Sus scrofa Alpha-1-antichymotrypsin 2 (SERPINA3-2) [A0A287AT48]

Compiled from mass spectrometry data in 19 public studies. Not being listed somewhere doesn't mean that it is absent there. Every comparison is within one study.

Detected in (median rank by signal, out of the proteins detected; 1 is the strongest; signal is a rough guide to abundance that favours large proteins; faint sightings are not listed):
- blood serum [#13 of 320 (1 study)]
- stomach pylorus [#50 of 3000 (1 study)]
- distal colon [#66 of 3200 (1 study)]
- duodenum [#82 of 3500 (1 study)]
- cecum [#100 of 3500 (1 study)]
- proximal colon [#100 of 3500 (1 study)]
- right atrium [#150 of 5200 (1 study)]
- pancreas [#180 of 6000 (1 study)]
- cerebrospinal fluid [#66 of 740 (1 study)]
- lung upper lobe [#140 of 2900 (1 study)]
- left atrium [#200 of 5200 (1 study)]
- jejunum [#190 of 3500 (1 study)]
- lung lower lobe [#200 of 3200 (1 study)]
- right ventricle [#280 of 5000 (1 study)]
- ileum [#230 of 3300 (1 study)]
- left ventricle [#320 of 5000 (1 study)]
- feces (microbial community with Sus scrofa domesticus) [#74 of 160 (1 study)]
- stomach fundus [#330 of 2400 (1 study)]
- artery [#400 of 2100 (1 study)]
- heart left ventricle [#430 of 2400 (2 studies, 240 to 620)]
- vocal fold [#390 of 1600 (1 study)]
- fermented sausage (Sus scrofa with Lactococcus lactis) [#470 of 1900 (1 study)]
- heart [#650 of 2400 (1 study)]
- small intestine submucosa [#490 of 1300 (1 study)]
- lung [#980 of 4200 (2 studies, 380 to 1600)]
- skeletal muscle [#1100 of 3000 (1 study)]

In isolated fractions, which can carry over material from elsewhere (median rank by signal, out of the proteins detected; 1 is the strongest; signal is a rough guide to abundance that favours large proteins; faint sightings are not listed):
- blood plasma, depleted of abundant proteins [#34 of 620 (2 studies, 33 to 34)]
- blood serum, depleted of abundant proteins [#42 of 390 (1 study)]
- artery, decellularized extracellular matrix [#390 of 2400 (1 study)]

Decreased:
- abdominal sepsis with early APRV vs sham laparotomy — blood plasma of female Yorkshire pigs depleted of abundant proteins, 36 h into the experiment — 1.6-fold (n=4)